**Protein content of brain tissue from unstressed control C57BL/6J mice (1 to 430 of 4306)**

This study used a mouse chronic restraint stress model of anxiety, in which animals are confined in ventilated tubes for two hours a day over two weeks, and asked whether oral GABA counteracts it. This page covers control mice that were housed normally without restraint. The study dissected the prefrontal cortex and hippocampus rather than taking whole brains, and it is not stated which region this material comes from.

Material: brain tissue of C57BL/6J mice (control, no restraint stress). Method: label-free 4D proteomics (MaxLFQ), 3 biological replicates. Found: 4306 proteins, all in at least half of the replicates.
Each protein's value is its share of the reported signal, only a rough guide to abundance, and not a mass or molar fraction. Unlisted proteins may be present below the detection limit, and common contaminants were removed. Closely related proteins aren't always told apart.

  ATP synthase F(1) complex catalytic subunit beta, mitochondrial (Atp5f1b) — 21000 ppm
  Thy-1 membrane glycoprotein (Thy1) — 11000 ppm
  Glyceraldehyde-3-phosphate dehydrogenase (Gapdh) — 10000 ppm
  Tubulin beta-2A chain (Tubb2a) — 9800 ppm
  Cytochrome c oxidase subunit 6A1, mitochondrial (Cox6a1) — 9300 ppm
  Ubiquitin-ribosomal protein eS31 fusion protein (Rps27a) — 8500 ppm
  ATP synthase F(1) complex subunit alpha, mitochondrial (Atp5f1a) — 7600 ppm
  Citrate synthase, mitochondrial (Cs) — 6700 ppm
  Clathrin heavy chain 1 (Cltc) — 6400 ppm
  Myelin basic protein (Mbp) — 6400 ppm
  Actin, cytoplasmic 1 (Actb/Actg1) — 6300 ppm
  Sodium/potassium-transporting ATPase subunit alpha-3 (Atp1a3) — 6200 ppm
  Synapsin-1 (Syn1) — 5900 ppm
  Protein kinase C gamma type (Prkcg) — 5600 ppm
  Creatine kinase B-type (Ckb) — 5600 ppm
  ADP/ATP translocase 1 (Slc25a4) — 5500 ppm
  14-3-3 protein zeta/delta (Ywhaz) — 5000 ppm
  Malate dehydrogenase, cytoplasmic (Mdh1) — 4900 ppm
  Macrophage migration inhibitory factor (Mif) — 4700 ppm
  Aconitate hydratase, mitochondrial (Aco2) — 4400 ppm
  Excitatory amino acid transporter 2 (Slc1a2) — 3900 ppm
  Superoxide dismutase [Cu-Zn] (Sod1) — 3600 ppm
  Ketimine reductase mu-crystallin (Crym) — 3400 ppm
  Heat shock protein HSP 90-alpha (Hsp90aa1) — 3400 ppm
  Heat shock cognate 71 kDa protein (Hspa8) — 3300 ppm
  Endophilin-A1 (Sh3gl2) — 3200 ppm
  Tubulin alpha-1C chain (Tuba1c) — 3200 ppm
  Fructose-bisphosphate aldolase A (Aldoa) — 3200 ppm
  Cofilin-1 (Cfl1) — 3100 ppm
  Actin, aortic smooth muscle (Acta2) — 3100 ppm
  NADH dehydrogenase [ubiquinone] 1 alpha subcomplex subunit 13 (Ndufa13) — 3000 ppm
  Dihydropyrimidinase-related protein 2 (Dpysl2) — 2800 ppm
  14-3-3 protein epsilon (Ywhae) — 2800 ppm
  Guanine nucleotide-binding protein G(o) subunit alpha (Gnao1) — 2700 ppm
  Calcium/calmodulin-dependent protein kinase type II subunit beta (Camk2b) — 2700 ppm
  Glycogen phosphorylase, brain form (Pygb) — 2500 ppm
  Serine/threonine-protein phosphatase 2A 65 kDa regulatory subunit A alpha isoform (Ppp2r1a) — 2500 ppm
  Vesicle-associated membrane protein 2 (Vamp2) — 2500 ppm
  Cytochrome c, somatic (Cycs) — 2400 ppm
  Elongation factor 1-alpha 1 (Eef1a1) — 2400 ppm
  2',3'-cyclic-nucleotide 3'-phosphodiesterase (Cnp) — 2400 ppm
  Guanine nucleotide-binding protein G(I)/G(S)/G(T) subunit beta-2 (Gnb2) — 2400 ppm
  Glutamine synthetase (Glul) — 2400 ppm
  Dynamin-1 (Dnm1) — 2300 ppm
  Elongation factor 1-gamma (Eef1g) — 2200 ppm
  Spectrin alpha chain, non-erythrocytic 1 (Sptan1) — 2100 ppm
  Isocitrate dehydrogenase [NAD] subunit alpha, mitochondrial (Idh3a) — 2100 ppm
  Malate dehydrogenase, mitochondrial (Mdh2) — 2100 ppm
  Actin-related protein 2/3 complex subunit 2 (Arpc2) — 2100 ppm
  Peroxiredoxin-5, mitochondrial (Prdx5) — 2100 ppm
  Carbonic anhydrase 2 (Ca2) — 2000 ppm
  Cytochrome b-c1 complex subunit Rieske, mitochondrial (Uqcrfs1) — 2000 ppm
  Neuron-specific calcium-binding protein hippocalcin (Hpca) — 2000 ppm
  Claudin-11 (Cldn11) — 2000 ppm
  Synaptotagmin-1 (Syt1) — 2000 ppm
  Phosphoglycerate kinase 1 (Pgk1) — 2000 ppm
  Calcium/calmodulin-dependent protein kinase type II subunit alpha (Camk2a) — 1900 ppm
  Syntaxin-binding protein 1 (Stxbp1) — 1900 ppm
  Tubulin beta-3 chain (Tubb3) — 1900 ppm
  Aspartate aminotransferase, mitochondrial (Got2) — 1900 ppm
  Vesicle-fusing ATPase (Nsf) — 1900 ppm
  Elongation factor 1-alpha 2 (Eef1a2) — 1800 ppm
  Tyrosine-protein phosphatase non-receptor type substrate 1 (Sirpa) — 1800 ppm
  Reticulon-3 (Rtn3) — 1800 ppm
  Triosephosphate isomerase (Tpi1) — 1800 ppm
  Plasma membrane calcium-transporting ATPase 1 (Atp2b1) — 1800 ppm
  V-type proton ATPase catalytic subunit A (Atp6v1a) — 1800 ppm
  ATP synthase F(0) complex subunit g, mitochondrial (Atp5mg) — 1700 ppm
  Tubulin beta-4A chain (Tubb4a) — 1700 ppm
  Cytochrome c1, heme protein, mitochondrial (Cyc1) — 1700 ppm
  V-type proton ATPase subunit B, brain isoform (Atp6v1b2) — 1700 ppm
  Alpha-enolase (Eno1) — 1700 ppm
  Histone H2B type 1-F/J/L (H2bc7/H2bc14/H2bc3/…) — 1700 ppm
  Pyruvate kinase PKM (Pkm) — 1700 ppm
  Gamma-enolase (Eno2) — 1700 ppm
  Aspartate aminotransferase, cytoplasmic (Got1) — 1700 ppm
  Microtubule-associated protein tau (Mapt) — 1700 ppm
  Septin-8 (Septin8) — 1600 ppm
  Sodium/potassium-transporting ATPase subunit beta-1 (Atp1b1) — 1600 ppm
  Non-selective voltage-gated ion channel VDAC2 (Vdac2) — 1600 ppm
  Synapsin-2 (Syn2) — 1600 ppm
  Nucleoside diphosphate kinase A (Nme1) — 1500 ppm
  Protein kinase C and casein kinase substrate in neurons protein 1 (Pacsin1) — 1500 ppm
  Histone H4 (H4c1) — 1500 ppm
  Transgelin-3 (Tagln3) — 1500 ppm
  ATP synthase peripheral stalk subunit b, mitochondrial (Atp5pb) — 1500 ppm
  Electrogenic aspartate/glutamate antiporter SLC25A12, mitochondrial (Slc25a12) — 1500 ppm
  Contactin-1 (Cntn1) — 1400 ppm
  Glucose-6-phosphate isomerase (Gpi) — 1400 ppm
  ATP-dependent 6-phosphofructokinase, muscle type (Pfkm) — 1400 ppm
  ATP synthase F(0) complex subunit e, mitochondrial (Atp5me) — 1400 ppm
  Heat shock protein HSP 90-beta (Hsp90ab1) — 1400 ppm
  Spectrin beta chain, non-erythrocytic 1 (Sptbn1) — 1400 ppm
  L-lactate dehydrogenase B chain (Ldhb) — 1400 ppm
  Ras-related protein Rab-6A (Rab6a) — 1300 ppm
  ATP synthase peripheral stalk subunit d, mitochondrial (Atp5pd) — 1300 ppm
  Sodium/potassium-transporting ATPase subunit alpha-2 (Atp1a2) — 1300 ppm
  Myelin proteolipid protein (Plp1) — 1300 ppm
  Ras-related protein Rab-3A (Rab3a) — 1300 ppm
  Rab GDP dissociation inhibitor alpha (Gdi1) — 1300 ppm
  Endonuclease domain-containing 1 protein (Endod1) — 1300 ppm
  AP-2 complex subunit alpha-2 (Ap2a2) — 1300 ppm
  Glutathione S-transferase Mu 1 (Gstm1) — 1300 ppm
  Protein NipSnap homolog 2 (Nipsnap2) — 1300 ppm
  F-actin-capping protein subunit alpha-2 (Capza2) — 1300 ppm
  Dihydropyrimidinase-related protein 1 (Crmp1) — 1300 ppm
  Phosphoglycerate mutase 1 (Pgam1) — 1200 ppm
  Nucleoside diphosphate kinase B (Nme2) — 1200 ppm
  H(+)/Cl(-) exchange transporter 4 (Clcn4) — 1200 ppm
  Peroxiredoxin-6 (Prdx6) — 1200 ppm
  NADH dehydrogenase [ubiquinone] 1 beta subcomplex subunit 7 (Ndufb7) — 1200 ppm
  Heterogeneous nuclear ribonucleoproteins A2/B1 (Hnrnpa2b1) — 1200 ppm
  Ankyrin-2 (Ank2) — 1200 ppm
  PC4 and SFRS1-interacting protein (Psip1) — 1200 ppm
  Synaptic vesicle glycoprotein 2B (Sv2b) — 1200 ppm
  ATP synthase F(1) complex subunit gamma, mitochondrial (Atp5f1c) — 1200 ppm
  ADP/ATP translocase 2 (Slc25a5) — 1200 ppm
  Dynein light chain 1, cytoplasmic (Dynll1) — 1100 ppm
  Beta-synuclein (Sncb) — 1100 ppm
  Actin-related protein 3 (Actr3) — 1100 ppm
  Protein phosphatase 1E (Ppm1e) — 1100 ppm
  Glycerol-3-phosphate dehydrogenase, mitochondrial (Gpd2) — 1100 ppm
  AP-2 complex subunit sigma (Ap2s1) — 1100 ppm
  Neuronal membrane glycoprotein M6-a (Gpm6a) — 1100 ppm
  Synaptogyrin-3 (Syngr3) — 1100 ppm
  Serotransferrin (Tf) — 1100 ppm
  5'(3')-deoxyribonucleotidase, cytosolic type (Nt5c) — 1100 ppm
  AP-2 complex subunit mu (Ap2m1) — 1100 ppm
  Alpha-actinin-1 (Actn1) — 1100 ppm
  Peptidyl-prolyl cis-trans isomerase A (Ppia) — 1100 ppm
  14-3-3 protein gamma (Ywhag) — 1100 ppm
  Inosine triphosphate pyrophosphatase (Itpa) — 1000 ppm
  Brevican core protein (Bcan) — 1000 ppm
  F-actin-capping protein subunit beta (Capzb) — 1000 ppm
  Rab GDP dissociation inhibitor beta (Gdi2) — 1000 ppm
  Ubiquitin-conjugating enzyme E2 variant 2 (Ube2v2) — 1000 ppm
  Elongation factor 2 (Eef2) — 1000 ppm
  Neurocalcin-delta (Ncald) — 1000 ppm
  Synaptophysin (Syp) — 1000 ppm
  AP2-associated protein kinase 1 (Aak1) — 1000 ppm
  Hexokinase-1 (Hk1) — 1000 ppm
  Neural cell adhesion molecule 1 (Ncam1) — 1000 ppm
  Non-selective voltage-gated ion channel VDAC1 (Vdac1) — 1000 ppm
  Synaptosomal-associated protein 25 (Snap25) — 1000 ppm
  V-type proton ATPase subunit D (Atp6v1d) — 1000 ppm
  Syntaxin-1B (Stx1b) — 1000 ppm
  ADP-ribosylation factor 3 (Arf3/Arf1) — 1000 ppm
  Protein NDRG2 (Ndrg2) — 1000 ppm
  V-type proton ATPase subunit E 1 (Atp6v1e1) — 990 ppm
  NADH-ubiquinone oxidoreductase 75 kDa subunit, mitochondrial (Ndufs1) — 990 ppm
  Neuroplastin (Nptn) — 990 ppm
  Phosphatidylethanolamine-binding protein 1 (Pebp1) — 980 ppm
  Alpha-1-antitrypsin 1-1 (Serpina1a/Serpina1c) — 980 ppm
  Actin-related protein 2/3 complex subunit 1A (Arpc1a) — 980 ppm
  Septin-7 (Septin7) — 970 ppm
  Trifunctional enzyme subunit beta, mitochondrial (Hadhb) — 960 ppm
  Isocitrate dehydrogenase [NAD] subunit gamma 1, mitochondrial (Idh3g) — 960 ppm
  Sodium/potassium-transporting ATPase subunit alpha-1 (Atp1a1) — 960 ppm
  Ketosamine-3-kinase (Fn3krp) — 960 ppm
  Superoxide dismutase [Mn], mitochondrial (Sod2) — 950 ppm
  Fructose-bisphosphate aldolase C (Aldoc) — 950 ppm
  Apolipoprotein A-I (Apoa1) — 940 ppm
  Calcium uniporter protein, mitochondrial (Mcu) — 930 ppm
  V-type proton ATPase 116 kDa subunit a 1 (Atp6v0a1) — 930 ppm
  RNA-binding protein FUS (Fus) — 920 ppm
  Profilin-2 (Pfn2) — 910 ppm
  Cytochrome b-c1 complex subunit 2, mitochondrial (Uqcrc2) — 900 ppm
  Small ribosomal subunit protein uS9 (Rps16) — 900 ppm
  Reticulon-4 (Rtn4) — 890 ppm
  Small ribosomal subunit protein uS10 (Rps20) — 890 ppm
  Transitional endoplasmic reticulum ATPase (Vcp) — 890 ppm
  Platelet-activating factor acetylhydrolase IB subunit beta (Pafah1b1) — 890 ppm
  Small ribosomal subunit protein uS4 (Rps9) — 880 ppm
  Glial fibrillary acidic protein (Gfap) — 880 ppm
  Unconventional myosin-Va (Myo5a) — 880 ppm
  NADH dehydrogenase [ubiquinone] 1 beta subcomplex subunit 10 (Ndufb10) — 870 ppm
  S-adenosylhomocysteine hydrolase-like protein 1 (Ahcyl1) — 870 ppm
  AP-2 complex subunit beta (Ap2b1) — 860 ppm
  V-type proton ATPase subunit H (Atp6v1h) — 860 ppm
  Stress-induced-phosphoprotein 1 (Stip1) — 850 ppm
  CDGSH iron-sulfur domain-containing protein 1 (Cisd1) — 850 ppm
  Cell adhesion molecule 3 (Cadm3) — 850 ppm
  NADH dehydrogenase [ubiquinone] iron-sulfur protein 4, mitochondrial (Ndufs4) — 850 ppm
  Phytanoyl-CoA hydroxylase-interacting protein-like (Phyhipl) — 850 ppm
  Dihydropyrimidinase-related protein 4 (Dpysl4) — 840 ppm
  F-box/LRR-repeat protein 16 (Fbxl16) — 840 ppm
  Cytochrome b-c1 complex subunit 1, mitochondrial (Uqcrc1) — 830 ppm
  Cytochrome c oxidase subunit 4 isoform 1, mitochondrial (Cox4i1) — 810 ppm
  Rap1 GTPase-GDP dissociation stimulator 1 (Rap1gds1) — 810 ppm
  Cytosolic acyl coenzyme A thioester hydrolase (Acot7) — 810 ppm
  Histone H2AX (H2ax) — 800 ppm
  Calnexin (Canx) — 800 ppm
  Abl interactor 1 (Abi1) — 800 ppm
  Sodium- and chloride-dependent GABA transporter 1 (Slc6a1) — 790 ppm
  NADH dehydrogenase [ubiquinone] iron-sulfur protein 3, mitochondrial (Ndufs3) — 790 ppm
  Sodium/calcium exchanger 2 (Slc8a2) — 790 ppm
  Heterogeneous nuclear ribonucleoprotein K (Hnrnpk) — 790 ppm
  4-aminobutyrate aminotransferase, mitochondrial (Abat) — 780 ppm
  Tubulin beta-5 chain (Tubb5) — 780 ppm
  Dihydropyrimidinase-related protein 3 (Dpysl3) — 780 ppm
  60 kDa heat shock protein, mitochondrial (Hspd1) — 780 ppm
  Receptor-type tyrosine-protein phosphatase zeta (Ptprz1) — 770 ppm
  Prostaglandin E synthase 3 (Ptges3) — 770 ppm
  Tropomodulin-2 (Tmod2) — 760 ppm
  Adenylate cyclase type 5 (Adcy5) — 760 ppm
  Actin-related protein 2 (Actr2) — 760 ppm
  Small ribosomal subunit protein uS7m (Mrps7) — 750 ppm
  5'-nucleotidase domain-containing protein 3 (Nt5dc3) — 750 ppm
  Small ribosomal subunit protein eS12 (Rps12) — 750 ppm
  Destrin (Dstn) — 750 ppm
  UTP--glucose-1-phosphate uridylyltransferase (Ugp2) — 740 ppm
  Fatty acid synthase (Fasn) — 740 ppm
  Serine/threonine-protein phosphatase PP1-beta catalytic subunit (Ppp1cb) — 740 ppm
  Vacuolar protein sorting-associated protein 29 (Vps29) — 730 ppm
  Band 4.1-like protein 1 (Epb41l1) — 730 ppm
  Catenin delta-2 (Ctnnd2) — 730 ppm
  Platelet-activating factor acetylhydrolase IB subunit alpha2 (Pafah1b2) — 730 ppm
  Crk-like protein (Crkl) — 720 ppm
  Pyridoxal kinase (Pdxk) — 720 ppm
  A-type potassium channel modulatory protein DPP6 (Dpp6) — 720 ppm
  Drebrin (Dbn1) — 720 ppm
  Eukaryotic initiation factor 4A-II (Eif4a2) — 720 ppm
  Cytoplasmic dynein 1 heavy chain 1 (Dync1h1) — 710 ppm
  26S proteasome non-ATPase regulatory subunit 6 (Psmd6) — 710 ppm
  Heterogeneous nuclear ribonucleoprotein U (Hnrnpu) — 710 ppm
  Lactoylglutathione lyase (Glo1) — 700 ppm
  Contactin-associated protein 1 (Cntnap1) — 700 ppm
  Abl interactor 2 (Abi2) — 700 ppm
  Glyoxalase domain-containing protein 4 (Glod4) — 690 ppm
  Heat shock protein 75 kDa, mitochondrial (Trap1) — 690 ppm
  NADH dehydrogenase [ubiquinone] 1 subunit C2 (Ndufc2) — 690 ppm
  Protein bassoon (Bsn) — 690 ppm
  Microtubule-associated protein 2 (Map2) — 690 ppm
  Glutamate decarboxylase 2 (Gad2) — 690 ppm
  Solute carrier family 25 member 3 (Slc25a3) — 690 ppm
  Disks large homolog 4 (Dlg4) — 690 ppm
  Annexin A6 (Anxa6) — 680 ppm
  Alpha-1-antitrypsin 1-5 (Serpina1e) — 680 ppm
  Cytochrome c oxidase subunit 1 (Mtco1) — 670 ppm
  Septin-5 (Septin5) — 670 ppm
  Sideroflexin-3 (Sfxn3) — 670 ppm
  Isoleucine--tRNA ligase, mitochondrial (Iars2) — 670 ppm
  Fascin (Fscn1) — 670 ppm
  ADP-ribosylation factor GTPase-activating protein 1 (Arfgap1) — 670 ppm
  Gamma-soluble NSF attachment protein (Napg) — 670 ppm
  Vesicular glutamate transporter 1 (Slc17a7) — 660 ppm
  Guanine nucleotide-binding protein G(I)/G(S)/G(O) subunit gamma-2 (Gng2) — 660 ppm
  Medium-chain specific acyl-CoA dehydrogenase, mitochondrial (Acadm) — 660 ppm
  Importin subunit beta-1 (Kpnb1) — 660 ppm
  Ubiquitin-like modifier-activating enzyme 1 (Uba1) — 660 ppm
  Ras/Rap GTPase-activating protein SynGAP (Syngap1) — 660 ppm
  Protein disulfide-isomerase A3 (Pdia3) — 650 ppm
  Numb-like protein (Numbl) — 650 ppm
  Prohibitin-2 (Phb2) — 650 ppm
  Mitochondrial carrier homolog 2 (Mtch2) — 650 ppm
  NADH dehydrogenase [ubiquinone] iron-sulfur protein 8, mitochondrial (Ndufs8) — 650 ppm
  NADH dehydrogenase [ubiquinone] 1 alpha subcomplex subunit 10, mitochondrial (Ndufa10) — 650 ppm
  [Pyruvate dehydrogenase (acetyl-transferring)] kinase isozyme 1, mitochondrial (Pdk1) — 650 ppm
  Adenosylhomocysteinase (Ahcy) — 650 ppm
  Pyruvate dehydrogenase E1 component subunit alpha, somatic form, mitochondrial (Pdha1) — 640 ppm
  Heat shock 70 kDa protein 1B (Hspa1b/Hspa1a) — 640 ppm
  Amphiphysin (Amph) — 640 ppm
  ATP synthase F(1) complex subunit delta, mitochondrial (Atp5f1d) — 640 ppm
  Mitogen-activated protein kinase 1 (Mapk1) — 640 ppm
  T-complex protein 1 subunit epsilon (Cct5) — 640 ppm
  Heterogeneous nuclear ribonucleoprotein H (Hnrnph1) — 630 ppm
  Mitochondrial glutamate carrier 1 (Slc25a22) — 630 ppm
  Clathrin coat assembly protein AP180 (Snap91) — 630 ppm
  Ras-related protein Rab-10 (Rab10) — 630 ppm
  Succinate dehydrogenase cytochrome b560 subunit, mitochondrial (Sdhc) — 620 ppm
  Glutamate dehydrogenase 1, mitochondrial (Glud1) — 620 ppm
  Myotrophin (Mtpn) — 620 ppm
  2-oxoglutarate dehydrogenase complex component E1 (Ogdh) — 620 ppm
  Obg-like ATPase 1 (Ola1) — 620 ppm
  Histone H3.3C (H3-5/H3c1/H3c2/…) — 620 ppm
  NADH dehydrogenase [ubiquinone] 1 alpha subcomplex subunit 9, mitochondrial (Ndufa9) — 610 ppm
  Parvalbumin alpha (Pvalb) — 610 ppm
  Calcineurin subunit B type 1 (Ppp3r1) — 610 ppm
  Microtubule-associated protein 6 (Map6) — 610 ppm
  RAB11-binding protein RELCH (Relch) — 600 ppm
  Uncharacterized protein KIAA0513 (Kiaa0513) — 600 ppm
  Voltage-gated potassium channel subunit beta-2 (Kcnab2) — 600 ppm
  Neutral alpha-glucosidase AB (Ganab) — 600 ppm
  Heat shock 70 kDa protein 12A (Hspa12a) — 600 ppm
  Large ribosomal subunit protein uL4 (Rpl4) — 600 ppm
  GTPase HRas (Hras) — 600 ppm
  Peptidyl-prolyl cis-trans isomerase FKBP3 (Fkbp3) — 600 ppm
  Limbic system-associated membrane protein (Lsamp) — 590 ppm
  Peptidyl-prolyl cis-trans isomerase FKBP1A (Fkbp1a) — 590 ppm
  SRC kinase signaling inhibitor 1 (Srcin1) — 590 ppm
  Beta-actin-like protein 2 (Actbl2) — 590 ppm
  Creatine kinase U-type, mitochondrial (Ckmt1) — 590 ppm
  Alpha-synuclein (Snca) — 590 ppm
  ATP-dependent 6-phosphofructokinase, platelet type (Pfkp) — 590 ppm
  Pyruvate carboxylase, mitochondrial (Pc) — 590 ppm
  Small ribosomal subunit protein uS17 (Rps11) — 590 ppm
  Microtubule-associated protein 1B (Map1b) — 580 ppm
  Heterogeneous nuclear ribonucleoprotein L (Hnrnpl) — 580 ppm
  Sodium/potassium-transporting ATPase subunit beta-2 (Atp1b2) — 580 ppm
  Neuronal cell adhesion molecule (Nrcam) — 580 ppm
  Leucine-rich glioma-inactivated protein 1 (Lgi1) — 580 ppm
  WD repeat-containing protein 1 (Wdr1) — 570 ppm
  Calmodulin-1 (Calm1/Calm2/Calm3) — 570 ppm
  Casein kinase II subunit alpha (Csnk2a1) — 570 ppm
  Profilin-1 (Pfn1) — 570 ppm
  Alpha-1-antitrypsin 1-2 (Serpina1b) — 570 ppm
  Inositol-trisphosphate 3-kinase A (Itpka) — 570 ppm
  Cytoplasmic FMR1-interacting protein 2 (Cyfip2) — 570 ppm
  Sulfotransferase 4A1 (Sult4a1) — 570 ppm
  Brain acid soluble protein 1 (Basp1) — 570 ppm
  Beta-soluble NSF attachment protein (Napb) — 570 ppm
  14-3-3 protein beta/alpha (Ywhab) — 560 ppm
  Chronophin (Pdxp) — 560 ppm
  Ankyrin repeat and sterile alpha motif domain-containing protein 1B (Anks1b) — 560 ppm
  Synaptic vesicle glycoprotein 2A (Sv2a) — 560 ppm
  L-lactate dehydrogenase A chain (Ldha) — 560 ppm
  NADP-dependent malic enzyme, mitochondrial (Me3) — 560 ppm
  Cytochrome c oxidase subunit 6B1 (Cox6b1) — 550 ppm
  Synaptojanin-1 (Synj1) — 550 ppm
  Fatty acid-binding protein 5 (Fabp5) — 550 ppm
  Phosphoserine aminotransferase (Psat1) — 550 ppm
  Ferritin heavy chain (Fth1) — 550 ppm
  14-3-3 protein eta (Ywhah) — 550 ppm
  Heterogeneous nuclear ribonucleoprotein A3 (Hnrnpa3) — 550 ppm
  UV excision repair protein RAD23 homolog B (Rad23b) — 550 ppm
  Peptidyl-prolyl cis-trans isomerase D (Ppid) — 540 ppm
  Cadherin-2 (Cdh2) — 540 ppm
  Succinyl-CoA:3-ketoacid coenzyme A transferase 1, mitochondrial (Oxct1) — 540 ppm
  DnaJ homolog subfamily A member 1 (Dnaja1) — 540 ppm
  Ras-related protein Rab-35 (Rab35) — 540 ppm
  Neurofilament heavy polypeptide (Nefh) — 540 ppm
  Elongation factor Tu, mitochondrial (Tufm) — 540 ppm
  Prohibitin 1 (Phb1) — 540 ppm
  14-3-3 protein theta (Ywhaq) — 530 ppm
  Complexin-2 (Cplx2) — 530 ppm
  Reticulon-4 receptor (Rtn4r) — 530 ppm
  Rho GDP-dissociation inhibitor 1 (Arhgdia) — 530 ppm
  Dynamin-1-like protein (Dnm1l) — 530 ppm
  V-type proton ATPase subunit F (Atp6v1f) — 530 ppm
  Adaptin ear-binding coat-associated protein 1 (Necap1) — 530 ppm
  WD repeat-containing protein 7 (Wdr7) — 530 ppm
  Ras-related protein Rab-5C (Rab5c) — 530 ppm
  Disks large homolog 3 (Dlg3) — 530 ppm
  T-complex protein 1 subunit eta (Cct7) — 520 ppm
  Enoyl-CoA hydratase, mitochondrial (Echs1) — 520 ppm
  Tropomyosin alpha-3 chain (Tpm3) — 520 ppm
  Diphosphoinositol polyphosphate phosphohydrolase 1 (Nudt3) — 520 ppm
  Ras-related protein Rap-1A (Rap1a) — 520 ppm
  Transforming protein RhoA (Rhoa) — 520 ppm
  Amino acid transporter heavy chain SLC3A2 (Slc3a2) — 520 ppm
  Protein kinase C alpha type (Prkca) — 520 ppm
  Pregnancy zone protein (Pzp) — 520 ppm
  RNA-splicing ligase RtcB homolog (Rtcb) — 520 ppm
  Ganglioside-induced differentiation-associated protein 1-like 1 (Gdap1l1) — 520 ppm
  Neurofilament medium polypeptide (Nefm) — 510 ppm
  Ubiquitin thioesterase OTUB1 (Otub1) — 510 ppm
  Aldo-keto reductase family 1 member B1 (Akr1b1) — 510 ppm
  Guanine nucleotide-binding protein G(I)/G(S)/G(O) subunit gamma-7 (Gng7) — 510 ppm
  Glycogen phosphorylase, muscle form (Pygm) — 510 ppm
  Serine--tRNA ligase, cytoplasmic (Sars1) — 510 ppm
  Disks large homolog 2 (Dlg2) — 510 ppm
  Succinate--CoA ligase [ADP/GDP-forming] subunit alpha, mitochondrial (Suclg1) — 510 ppm
  Neurochondrin (Ncdn) — 510 ppm
  Alpha-aminoadipic semialdehyde dehydrogenase (Aldh7a1) — 510 ppm
  Large ribosomal subunit protein uL18 (Rpl5) — 510 ppm
  Sarcoplasmic/endoplasmic reticulum calcium ATPase 2 (Atp2a2) — 510 ppm
  Dematin (Dmtn) — 510 ppm
  Mitochondrial import receptor subunit TOM22 homolog (Tomm22) — 510 ppm
  T-complex protein 1 subunit gamma (Cct3) — 510 ppm
  Solute carrier family 2, facilitated glucose transporter member 1 (Slc2a1) — 510 ppm
  Visinin-like protein 1 (Vsnl1) — 510 ppm
  Centrosomal protein of 170 kDa (Cep170) — 510 ppm
  Dual specificity mitogen-activated protein kinase kinase 1 (Map2k1) — 510 ppm
  Endoplasmic reticulum chaperone BiP (Hspa5) — 510 ppm
  T-complex protein 1 subunit delta (Cct4) — 500 ppm
  Neurofascin (Nfasc) — 500 ppm
  Serine/threonine-protein phosphatase 2A activator (Ptpa) — 500 ppm
  Aldehyde dehydrogenase, mitochondrial (Aldh2) — 500 ppm
  Mitochondrial 2-oxoglutarate/malate carrier protein (Slc25a11) — 490 ppm
  NADH dehydrogenase [ubiquinone] iron-sulfur protein 2, mitochondrial (Ndufs2) — 490 ppm
  Protein kinase C epsilon type (Prkce) — 490 ppm
  Thioredoxin (Txn) — 490 ppm
  Protein NipSnap homolog 1 (Nipsnap1) — 490 ppm
  Cullin-3 (Cul3) — 490 ppm
  cAMP-dependent protein kinase type II-alpha regulatory subunit (Prkar2a) — 490 ppm
  Actin-related protein 2/3 complex subunit 3 (Arpc3) — 490 ppm
  Glutathione S-transferase 3, mitochondrial (Mgst3) — 490 ppm
  Growth factor receptor-bound protein 2 (Grb2) — 480 ppm
  Cell adhesion molecule 4 (Cadm4) — 480 ppm
  10 kDa heat shock protein, mitochondrial (Hspe1) — 480 ppm
  Dynamin-2 (Dnm2) — 480 ppm
  Myeloid leukemia factor 2 (Mlf2) — 480 ppm
  Large ribosomal subunit protein uL3 (Rpl3) — 480 ppm
  Guanine nucleotide-binding protein G(q) subunit alpha (Gnaq) — 480 ppm
  D-beta-hydroxybutyrate dehydrogenase, mitochondrial (Bdh1) — 480 ppm
  Guanylate kinase (Guk1) — 480 ppm
  Cytosol aminopeptidase (Lap3) — 480 ppm
  NADH dehydrogenase [ubiquinone] 1 alpha subcomplex subunit 12 (Ndufa12) — 480 ppm
  Pyridoxal phosphate homeostasis protein (Plpbp) — 480 ppm
  Reticulon-1 (Rtn1) — 480 ppm
  Heme-binding protein 1 (Hebp1) — 480 ppm
  Glutaminase kidney isoform, mitochondrial (Gls) — 480 ppm
  Vimentin (Vim) — 470 ppm
  Plasma membrane calcium-transporting ATPase 2 (Atp2b2) — 470 ppm
  Tenascin-R (Tnr) — 470 ppm
  Major prion protein (Prnp) — 470 ppm
  SH3 domain-binding glutamic acid-rich-like protein 3 (Sh3bgrl3) — 470 ppm
  AP-2 complex subunit alpha-1 (Ap2a1) — 470 ppm
  Alpha-internexin (Ina) — 470 ppm
  Sorting and assembly machinery component 50 homolog (Samm50) — 470 ppm
  Succinate-semialdehyde dehydrogenase, mitochondrial (Aldh5a1) — 470 ppm
  COP9 signalosome complex subunit 2 (Cops2) — 470 ppm
  Plectin (Plec) — 470 ppm
  Glucose 1,6-bisphosphate synthase (Pgm2l1) — 470 ppm
  Transketolase (Tkt) — 470 ppm
  Receptor-type tyrosine-protein phosphatase S (Ptprs) — 470 ppm
  ATPase GET3 (Get3) — 470 ppm
  COP9 signalosome complex subunit 5 (Cops5) — 470 ppm
  Pre-mRNA-processing factor 19 (Prpf19) — 470 ppm
  Tripeptidyl-peptidase 2 (Tpp2) — 460 ppm
  Protein NDRG3 (Ndrg3) — 460 ppm
  Puromycin-sensitive aminopeptidase (Npepps) — 460 ppm
  cAMP-dependent protein kinase catalytic subunit beta (Prkacb) — 460 ppm
  Dynamin-like GTPase OPA1, mitochondrial (Opa1) — 460 ppm
  Cytochrome b-c1 complex subunit 7 (Uqcrb) — 460 ppm
  Ras-related C3 botulinum toxin substrate 1 (Rac1) — 460 ppm
  WAS/WASL-interacting protein family member 3 (Wipf3) — 460 ppm
  G protein-regulated inducer of neurite outgrowth 1 (Gprin1) — 460 ppm
  Glutathione S-transferase P 1 (Gstp1) — 460 ppm
  Acyl carrier protein, mitochondrial (Ndufab1) — 460 ppm

Energy metabolism and synaptic machinery rank highest: ATP synthase subunits, cytochrome c oxidase, citrate synthase and aconitase alongside synapsin-1, dynamin-1, VAMP2 and endophilin-A1. Myelin basic protein, CNPase, the astrocytic glutamate transporter EAAT2 and glutamine synthetase reflect the glial share of the tissue. Values are each protein's share of the summed intensity, not absolute amounts.